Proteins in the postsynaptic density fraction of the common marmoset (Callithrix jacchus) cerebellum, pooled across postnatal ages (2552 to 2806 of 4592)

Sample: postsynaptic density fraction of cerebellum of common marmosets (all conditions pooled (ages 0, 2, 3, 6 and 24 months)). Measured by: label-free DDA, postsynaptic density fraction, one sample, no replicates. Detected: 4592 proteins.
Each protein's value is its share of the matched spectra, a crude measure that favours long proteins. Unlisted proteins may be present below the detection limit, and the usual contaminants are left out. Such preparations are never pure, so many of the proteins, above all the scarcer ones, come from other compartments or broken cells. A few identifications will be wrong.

gi296196829 – cytosol aminopeptidase; 62 ppm
gi296208896 – round spermatid basic protein 1; 62 ppm
gi1060986932 – LOW QUALITY PROTEIN: collagen alpha-1(XII) chain; 62 ppm
gi532511736 – E3 ubiquitin-protein ligase KCMF1; 62 ppm
gi675762505 – zinc finger CCCH domain-containing protein 4; 62 ppm
gi296215625 – SNW domain-containing protein 1; 62 ppm
gi675657603 – rRNA methyltransferase 3, mitochondrial; 62 ppm
gi1060953611 – presenilins-associated rhomboid-like protein, mitochondrial isoform X1; 62 ppm
gi296217407 – mitochondrial import inner membrane translocase subunit Tim10 B; 62 ppm
gi675659591 – BUB3-interacting and GLEBS motif-containing protein ZNF207 isoform X1; 62 ppm
gi1060949073 – thioredoxin-like protein 1 isoform X1; 62 ppm
gi296217670 – LOW QUALITY PROTEIN: phosphatidylinositol 4-phosphate 3-kinase C2 domain-containing subunit alpha; 62 ppm
gi675752598 – calretinin; 62 ppm
gi1060955024 – RNA pseudouridylate synthase domain-containing protein 3; 62 ppm
gi1060971986 – RNA polymerase II-associated factor 1 homolog; 62 ppm
gi296192396 – LOW QUALITY PROTEIN: TSC22 domain family protein 4; 62 ppm
gi296232876 – hsp90 co-chaperone Cdc37; 62 ppm
gi532210421 – sodium-dependent phosphate transporter 2; 62 ppm
gi532346477 – putative E3 ubiquitin-protein ligase makorin-2 isoform 1; 62 ppm
gi532510214 – U1 small nuclear ribonucleoprotein A; 62 ppm
gi532508175 – gamma-aminobutyric acid receptor subunit beta-3 isoform 1 precursor; 62 ppm
gi675697875 – tripeptidyl-peptidase 1; 60 ppm
gi675653113 – ras-related protein Rab-23; 60 ppm
gi675776494 – junction plakoglobin isoform X1; 60 ppm
gi532451331 – striatin-4 isoform 2; 60 ppm
gi532514590 – cerebellar degeneration-related protein 2-like; 60 ppm
gi532210947 – RNA-binding protein 10 isoform 5; 60 ppm
gi296226838 – carbonic anhydrase 2; 60 ppm
gi675766319 – renin receptor; 60 ppm
gi675668187 – dnaJ homolog subfamily C member 16; 60 ppm
gi532334357 – sperm-specific antigen 2 isoform 1; 60 ppm
gi1060934679 – LOW QUALITY PROTEIN: cytosolic acyl coenzyme A thioester hydrolase-like; 60 ppm
gi296200450 – vesicular inhibitory amino acid transporter; 60 ppm
gi1061004033 – STE20/SPS1-related proline-alanine-rich protein kinase; 60 ppm
gi1060952527 – HEAT repeat-containing protein 5B isoform X3; 60 ppm
gi1060939064 – rho guanine nucleotide exchange factor 40; 60 ppm
gi296192489 – 28 kDa heat- and acid-stable phosphoprotein; 60 ppm
gi532510549 – bcl10-interacting CARD protein; 60 ppm
gi675668935 – LOW QUALITY PROTEIN: replication protein A 32 kDa subunit; 60 ppm
gi675750393 – alpha-actinin-2; 60 ppm
gi1061002054 – sphingomyelin phosphodiesterase 4; 60 ppm
gi296211536 – probable ATP-dependent RNA helicase DDX23 isoform X1; 60 ppm
gi675707260 – double C2-like domain-containing protein alpha; 60 ppm
gi532450625 – E3 ubiquitin-protein ligase ZNRF2; 60 ppm
gi675770441 – SLIT and NTRK-like protein 4; 60 ppm
gi296213960 – COP9 signalosome complex subunit 2 isoform X1; 60 ppm
gi296230311 – lamin-B receptor isoform X1; 60 ppm
gi296212964 – N-alpha-acetyltransferase 25, NatB auxiliary subunit isoform X1; 60 ppm
gi296225321 – LOW QUALITY PROTEIN: mesencephalic astrocyte-derived neurotrophic factor; 60 ppm
gi296207296 – U5 small nuclear ribonucleoprotein 40 kDa protein isoform X1; 60 ppm
gi1060991030 – tubulin-specific chaperone D; 60 ppm
gi1060950446 – ralA-binding protein 1; 60 ppm
gi532344133 – inositol 1,4,5-trisphosphate receptor type 1 isoform 3; 60 ppm
gi1684660 – sulphated glycoprotein-2, partial; 60 ppm
gi532349477 – complexin-2; 60 ppm
gi532510155 – rho GDP-dissociation inhibitor 1 isoform a; 60 ppm
gi532277762 – disintegrin and metalloproteinase domain-containing protein 10 precursor; 60 ppm
gi296226442 – ubiquitin-conjugating enzyme E2 variant 2 isoform X1; 60 ppm
gi296221926 – dynactin subunit 6 isoform X2; 60 ppm
gi1060968869 – cadherin-13 isoform X1; 60 ppm
gi296211820 – ubiquitin-conjugating enzyme E2 L3; 60 ppm
gi296204201 – endophilin-A3 isoform X1; 60 ppm
gi1060979374 – spermatogenesis-associated protein 5 isoform X1; 60 ppm
gi675769621 – malignant T-cell-amplified sequence 1 isoform X1; 60 ppm
gi390466740 – LOW QUALITY PROTEIN: collagen alpha-2(I) chain; 60 ppm
gi1061001251 – translationally-controlled tumor protein isoform X1; 57 ppm
gi1060967013 – ATP-dependent RNA helicase DDX19B isoform X1; 57 ppm
gi1060989456 – plasminogen isoform X1; 57 ppm
gi296213360 – unconventional myosin-Ie; 57 ppm
gi532270692 – short-chain specific acyl-CoA dehydrogenase, mitochondrial precursor; 57 ppm
gi532506631 – rho guanine nucleotide exchange factor 37; 57 ppm
gi532348393 – disks large-associated protein 1 isoform 8; 57 ppm
gi1060964478 – small conductance calcium-activated potassium channel protein 2 isoform X2; 57 ppm
gi675717985 – cytosolic non-specific dipeptidase isoform X1; 57 ppm
gi296191204 – endothelial differentiation-related factor 1 isoform X1; 57 ppm
gi296192431 – COP9 signalosome complex subunit 6; 57 ppm
gi1060946739 – calcium-activated potassium channel subunit alpha-1; 57 ppm
gi1060954789 – prickle-like protein 2; 57 ppm
gi1060960890 – atypical kinase ADCK3, mitochondrial; 57 ppm
gi296216607 – FAD-dependent oxidoreductase domain-containing protein 1 isoform X2; 57 ppm
gi296233248 – 6-phosphogluconolactonase; 57 ppm
gi532510317 – repulsive guidance molecule A isoform 3; 57 ppm
gi675640645 – DNA topoisomerase 3-beta-1 isoform X1; 57 ppm
gi675720127 – MICOS complex subunit MIC60 isoform X10; 57 ppm
gi675648419 – histone H2A.Z isoform X2; 57 ppm
gi675660502 – 39S ribosomal protein L10, mitochondrial isoform X2; 57 ppm
gi675729109 – protein FAM107A isoform X1; 57 ppm
gi532519176 – hydroxyacylglutathione hydrolase, mitochondrial isoform 1 precursor; 57 ppm
gi532501869 – multivesicular body subunit 12B isoform 1; 57 ppm
gi296234179 – PNMA-like protein 2; 57 ppm
gi296191707 – developmentally-regulated GTP-binding protein 1 isoform X1; 57 ppm
gi675761564 – ATP synthase subunit s-like protein isoform X1; 57 ppm
gi390477571 – dimethyladenosine transferase 2, mitochondrial isoform X1; 57 ppm
gi1060939556 – MAM domain-containing glycosylphosphatidylinositol anchor protein 2 isoform X1; 57 ppm
gi296216300 – sodium channel subunit beta-2; 57 ppm
gi532512040 – protein KIAA1045; 57 ppm
gi675763277 – LOW QUALITY PROTEIN: protein arginine N-methyltransferase 1; 57 ppm
gi532441313 – focadhesin; 57 ppm
gi390474120 – eukaryotic translation initiation factor 5B isoform X3; 57 ppm
gi532509526 – EVI5-like protein isoform 1; 57 ppm
gi296220503 – ATP-dependent RNA helicase SUPV3L1, mitochondrial isoform X1; 57 ppm
gi296203222 – peroxisomal acyl-coenzyme A oxidase 1 isoform X2; 57 ppm
gi296201858 – LOW QUALITY PROTEIN: protein SMG8; 57 ppm
gi296200889 – YTH domain-containing family protein 1; 57 ppm
gi1060953686 – insulin-like growth factor 2 mRNA-binding protein 2 isoform X1; 57 ppm
gi296199864 – kinesin-like protein KIF3B isoform X1; 57 ppm
gi675770887 – translocon-associated protein subunit delta; 57 ppm
gi675747300 – isoleucine--tRNA ligase, mitochondrial isoform X1; 57 ppm
gi296237566 – LOW QUALITY PROTEIN: manganese-transporting ATPase 13A1; 57 ppm
gi1060938584 – LOW QUALITY PROTEIN: fibrillin-1; 57 ppm
gi675729003 – monoacylglycerol lipase ABHD6 isoform X1; 57 ppm
gi675645351 – LOW QUALITY PROTEIN: multiple C2 and transmembrane domain-containing protein 1; 57 ppm
gi532275180 – double-strand break repair protein MRE11A isoform 1; 57 ppm
gi675757265 – proline-rich protein 36; 57 ppm
gi296221154 – STE20-like serine/threonine-protein kinase isoform X1; 57 ppm
gi1060936574 – septin-5; 57 ppm
gi675674616 – LOW QUALITY PROTEIN: zyxin; 57 ppm
gi675658616 – protein LSM12 homolog; 57 ppm
gi296204578 – lupus La protein; 57 ppm
gi296199557 – acetyl-CoA acetyltransferase, cytosolic; 57 ppm
gi296228376 – serine/threonine-protein kinase OSR1 isoform X1; 57 ppm
gi675758796 – ras-related protein Rab-8A isoform X1; 57 ppm
gi1060980692 – WD repeat and FYVE domain-containing protein 3 isoform X1; 57 ppm
gi296226575 – YTH domain-containing family protein 3 isoform X2; 57 ppm
gi1061017949 – cytoskeleton-associated protein 4; 57 ppm
gi675639467 – syntaxin-binding protein 1 isoform X1; 57 ppm
gi675732066 – V-type proton ATPase catalytic subunit A; 57 ppm
gi1061019910 – ralBP1-associated Eps domain-containing protein 2 isoform X1; 57 ppm
gi1061010063 – vacuolar protein sorting-associated protein 13D isoform X1; 54 ppm
gi675657852 – rabankyrin-5; 54 ppm
gi296205570 – probable hydrolase PNKD isoform X1; 54 ppm
gi390460677 – 28S ribosomal protein S18c, mitochondrial isoform X1; 54 ppm
gi675656816 – matrilin-4; 54 ppm
gi532291466 – ankyrin repeat and LEM domain-containing protein 2; 54 ppm
gi390479473 – alpha-1B-glycoprotein isoform X3; 54 ppm
gi1060935911 – spectrin alpha chain, non-erythrocytic 1 isoform X2; 54 ppm
gi532211849 – midline-1 isoform 1; 54 ppm
gi675766396 – peripheral plasma membrane protein CASK isoform X2; 54 ppm
gi1060964448 – AP-3 complex subunit sigma-1 isoform X1; 54 ppm
gi296190402 – protein transport protein Sec61 subunit beta; 54 ppm
gi675760383 – cytochrome c oxidase subunit 7A1, mitochondrial; 54 ppm
gi675671109 – heparan sulfate 2-O-sulfotransferase 1 isoform X1; 54 ppm
gi532514800 – macoilin; 54 ppm
gi296207274 – trans-2-enoyl-CoA reductase, mitochondrial isoform X1; 54 ppm
gi296200418 – beta-catenin-like protein 1 isoform X1; 54 ppm
gi1060954900 – LOW QUALITY PROTEIN: histone-lysine N-methyltransferase SETMAR; 54 ppm
gi1060933139 – muscleblind-like protein 2 isoform X1; 54 ppm
gi1060946270 – LOW QUALITY PROTEIN: mitogen-activated protein kinase 3; 54 ppm
gi1060976562 – RNA-binding protein Nova-2; 54 ppm
gi532504078 – 39S ribosomal protein L49, mitochondrial; 54 ppm
gi675752425 – cytochrome b5 type B isoform X2; 54 ppm
gi1061010901 – proteasome subunit beta type-2; 54 ppm
gi1060947554 – ubiquitin domain-containing protein 1 isoform X1; 54 ppm
gi1060945476 – target of rapamycin complex subunit LST8; 54 ppm
gi675761718 – platelet-activating factor acetylhydrolase IB subunit gamma; 54 ppm
gi296195950 – methionine aminopeptidase 1 isoform X1; 54 ppm
gi1060961834 – zinc finger and BTB domain-containing protein 18 isoform X1; 54 ppm
gi1061017211 – probable E3 ubiquitin-protein ligase DTX3 isoform X1; 54 ppm
gi1061011406 – fatty-acid amide hydrolase 1 isoform X1; 54 ppm
gi1060952386 – sodium/calcium exchanger 1 isoform X1; 54 ppm
gi1060941235 – LOW QUALITY PROTEIN: cullin-5; 54 ppm
gi1061004972 – band 4.1-like protein 5 isoform X1; 54 ppm
gi1061010351 – transcription elongation factor B polypeptide 3; 54 ppm
gi296190119 – charged multivesicular body protein 5; 54 ppm
gi296198315 – mitochondrial uncoupling protein 4 isoform X1; 54 ppm
gi296207548 – ras-related GTP-binding protein C; 54 ppm
gi296231490 – dihydroorotate dehydrogenase (quinone), mitochondrial; 54 ppm
gi1060937103 – phosphatidylserine decarboxylase proenzyme, mitochondrial isoform X3; 54 ppm
gi296206248 – voltage-dependent L-type calcium channel subunit beta-2 isoform X1; 54 ppm
gi296232106 – quinone oxidoreductase-like protein 1 isoform X1; 54 ppm
gi390461030 – neuron-specific protein family member 1; 54 ppm
gi532451433 – perilipin-3 isoform 1; 54 ppm
gi532505930 – vacuolar fusion protein MON1 homolog B; 54 ppm
gi675643329 – protein Red; 54 ppm
gi296220291 – catechol O-methyltransferase domain-containing protein 1 isoform X1; 54 ppm
gi296207180 – sodium/hydrogen exchanger 1; 54 ppm
gi296202154 – dehydrogenase/reductase SDR family member 13; 54 ppm
gi296232152 – dual specificity tyrosine-phosphorylation-regulated kinase 1A isoform X1; 54 ppm
gi532514674 – neurofascin isoform 1 precursor; 54 ppm
gi532523694 – neuronal-specific septin-3 isoform B; 54 ppm
gi296207239 – ATPase inhibitor, mitochondrial; 54 ppm
gi675655807 – peptidyl-prolyl cis-trans isomerase FKBP1A; 54 ppm
gi675767717 – gap junction beta-1 protein; 54 ppm
gi675738925 – glycogenin-1 isoform X1; 54 ppm
gi675690920 – retinol dehydrogenase 12 isoform X1; 54 ppm
gi1060941710 – GRAM domain-containing protein 1B; 54 ppm
gi532514872 – E3 ubiquitin-protein ligase HERC2; 54 ppm
gi532336079 – elongator complex protein 1; 54 ppm
gi675769611 – cullin-4B isoform X1; 54 ppm
gi675771128 – putative GTP-binding protein 6 isoform X1; 54 ppm
gi296212210 – protein MON2 homolog isoform X1; 52 ppm
gi296191413 – synaptosomal-associated protein 29; 52 ppm
gi390478714 – LOW QUALITY PROTEIN: long-chain fatty acid transport protein 1; 52 ppm
gi532523500 – cullin-1; 52 ppm
gi675672743 – chromobox protein homolog 3; 52 ppm
gi1060962634 – neuronal tyrosine-phosphorylated phosphoinositide-3-kinase adapter 1 isoform X1; 52 ppm
gi1061014212 – solute carrier family 25 member 40; 52 ppm
gi1061019343 – interleukin-1 receptor accessory protein-like 1; 52 ppm
gi296193612 – cytoplasmic polyadenylation element-binding protein 4 isoform X1; 52 ppm
gi296216441 – ubiquitin-associated and SH3 domain-containing protein B; 52 ppm
gi1061020632 – histone deacetylase 6; 52 ppm
gi296225822 – ER membrane protein complex subunit 3 isoform X2; 52 ppm
gi296199566 – LOW QUALITY PROTEIN: cation-independent mannose-6-phosphate receptor; 52 ppm
gi296195094 – CDKN2A-interacting protein isoform X1; 52 ppm
gi1060940934 – SPARC-related modular calcium-binding protein 1; 52 ppm
gi296228512 – coiled-coil-helix-coiled-coil-helix domain-containing protein 2; 52 ppm
gi296188856 – dnaJ homolog subfamily C member 3; 52 ppm
gi296231929 – coxsackievirus and adenovirus receptor isoform X1; 52 ppm
gi390471525 – syntaxin-4 isoform X1; 52 ppm
gi296194809 – ribosome biogenesis protein BRX1 homolog; 52 ppm
gi532444707 – transferrin receptor protein 1; 52 ppm
gi532519246 – CREB-regulated transcription coactivator 1 isoform 3; 52 ppm
gi532520962 – glutamate-rich WD repeat-containing protein 1; 52 ppm
gi675645032 – signal recognition particle 19 kDa protein isoform X1; 52 ppm
gi675757873 – choline transporter-like protein 2 isoform X1; 52 ppm
gi390476751 – ras-related protein Rab-13; 52 ppm
gi675645303 – glutaredoxin-1; 52 ppm
gi675701813 – ubiquinol-cytochrome-c reductase complex assembly factor 3; 52 ppm
gi1060972526 – ceramide synthase 1; 52 ppm
gi532446779 – plexin-A1 precursor; 52 ppm
gi532284048 – protocadherin-10 isoform 1 precursor; 52 ppm
gi296206216 – ras suppressor protein 1 isoform X1; 52 ppm
gi1061015765 – pleckstrin homology domain-containing family A member 5 isoform X1; 52 ppm
gi296225896 – LOW QUALITY PROTEIN: nuclear pore membrane glycoprotein 210; 52 ppm
gi296226640 – phosphatidylinositol 3,4,5-trisphosphate-dependent Rac exchanger 2 protein isoform X1; 52 ppm
gi675678750 – voltage-dependent L-type calcium channel subunit beta-3 isoform X1; 52 ppm
gi296192221 – replication factor C subunit 2 isoform X3; 52 ppm
gi296220532 – cell division cycle and apoptosis regulator protein 1 isoform X1; 52 ppm
gi532218031 – ATP-binding cassette sub-family A member 2 isoform a; 52 ppm
gi296234254 – transmembrane protein 143; 52 ppm
gi296226200 – protein O-glucosyltransferase 1; 52 ppm
gi296204362 – dnaJ homolog subfamily C member 10; 52 ppm
gi675684048 – serine/arginine-rich splicing factor 9; 52 ppm
gi296204918 – 40S ribosomal protein S4, X isoform-like; 52 ppm
gi675761886 – protein SMG9; 52 ppm
gi532515580 – ras-specific guanine nucleotide-releasing factor 1 isoform 1; 52 ppm
gi1060986378 – methylmalonyl-CoA mutase, mitochondrial isoform X1; 52 ppm
gi390467083 – zinc finger CCCH-type antiviral protein 1; 52 ppm
gi1060939569 – 40S ribosomal protein S29 isoform X2; 52 ppm
gi1061010729 – fatty acid-binding protein, heart isoform X2; 52 ppm
gi296233291 – U6 snRNA-associated Sm-like protein LSm4 isoform X1; 52 ppm
gi532277588 – peptidyl-prolyl cis-trans isomerase FKBP2 precursor; 52 ppm
gi675649697 – transmembrane protein 33; 52 ppm
gi675659206 – peptidyl-tRNA hydrolase 2, mitochondrial isoform X1; 52 ppm
gi675667718 – gamma-aminobutyric acid receptor subunit delta; 52 ppm
gi675664780 – 3-hydroxyisobutyryl-CoA hydrolase, mitochondrial isoform X1; 52 ppm
gi675741524 – HIG1 domain family member 1A, mitochondrial; 52 ppm
gi326368312 – paralemmin-2; 52 ppm
gi1060969293 – pericentrin isoform X1; 52 ppm
gi296225010 – phosphatidylinositide phosphatase SAC1 isoform X1; 49 ppm
gi1060984599 – thioredoxin domain-containing protein 5; 49 ppm
gi296211239 – protein C10 isoform X1; 49 ppm
gi296213744 – LOW QUALITY PROTEIN: sorting nexin-33; 49 ppm
gi675752686 – exosome complex component MTR3; 49 ppm
gi532206341 – glutathione reductase, mitochondrial isoform 1 precursor; 49 ppm